Title: Rhizobium favelukesii pal – Peptidoglycan-associated lipoprotein [W6RCR7]

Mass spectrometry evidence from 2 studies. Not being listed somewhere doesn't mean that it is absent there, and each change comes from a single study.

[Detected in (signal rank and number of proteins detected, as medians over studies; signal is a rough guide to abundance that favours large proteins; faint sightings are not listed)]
  cultured cells — #51 of 3300 (1 study)

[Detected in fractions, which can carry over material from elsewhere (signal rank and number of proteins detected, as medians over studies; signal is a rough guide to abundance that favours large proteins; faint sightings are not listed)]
  cultured cells, culture medium — #97 of 1000 (1 study)
  cultured cells, membranes — #280 of 2800 (1 study)